**Streptomyces coelicolor SCO4596 (Two-component system response regulator)**

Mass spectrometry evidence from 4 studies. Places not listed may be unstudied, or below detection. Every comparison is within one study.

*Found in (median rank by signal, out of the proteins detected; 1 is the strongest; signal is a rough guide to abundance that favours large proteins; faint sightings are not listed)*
- cultured cells; no. 790 of 1900 (4 studies, 680 to 970)

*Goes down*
- strain 2H1I vs wild type — Streptomyces coelicolor colonies grown on SFM agar — 1.5x (n=3)
- strain 9H1A vs wild type — Streptomyces coelicolor colonies grown on SFM agar — 1.6x (n=3)